**Plasma polar metabolites in human melioidosis compared with Escherichia coli infection**

Adults admitted with community-acquired infection to a hospital in northeastern Thailand gave plasma within 24 hours of admission. Patients whose infection was culture-confirmed as melioidosis, caused by the Gram-negative bacterium Burkholderia pseudomallei, are compared with patients infected by Escherichia coli. Metabolites were measured on a commercial untargeted LC-MS platform in positive ion mode.

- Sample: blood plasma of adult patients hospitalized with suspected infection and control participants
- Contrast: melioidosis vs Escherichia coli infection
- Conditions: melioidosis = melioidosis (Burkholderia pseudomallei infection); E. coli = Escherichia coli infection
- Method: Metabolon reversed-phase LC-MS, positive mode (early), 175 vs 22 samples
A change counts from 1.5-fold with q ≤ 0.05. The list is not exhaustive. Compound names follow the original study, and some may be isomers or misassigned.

Of 243 compounds compared, 12 were higher and 3 lower in “melioidosis” than in “E. coli”.

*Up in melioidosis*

| Molecule | Fold change |
| --- | --- |
| 3-Ureidopropionic acid | 3.2-fold |
| 3-Hydroxykynurenine | 3.1-fold |
| Picolinic acid | 2.4-fold |
| 1-Methylnicotinamide | 2.2-fold |
| Quinolinic acid | 2.1-fold |
| Kynurenine | 1.9-fold |
| Xanthurenic acid | 1.9-fold |
| N-Formylkynurenine | 1.8-fold |
| Anthranilic acid | 1.8-fold |
| Glycerophosphoserine (tentative) | 1.6-fold |
| Adenosine | 1.6-fold |
| 3-Hydroxyisovalerylcarnitine | 1.5-fold |

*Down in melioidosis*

| Molecule | Fold change |
| --- | --- |
| Carnosine | 2.4-fold |
| S-Methylcysteine sulfoxide | 1.8-fold |
| Methionine sulfone | 1.7-fold |

Most of the metabolites raised in melioidosis belong to tryptophan breakdown along the kynurenine pathway: N-formylkynurenine, kynurenine, 3-hydroxykynurenine, anthranilic, xanthurenic, quinolinic and picolinic acids. This pathway is driven by the interferon-inducible enzyme IDO1 during inflammation. The patient groups are defined by the organism cultured and were not matched, so they may also differ in illness severity and underlying conditions such as diabetes, a major risk factor for melioidosis.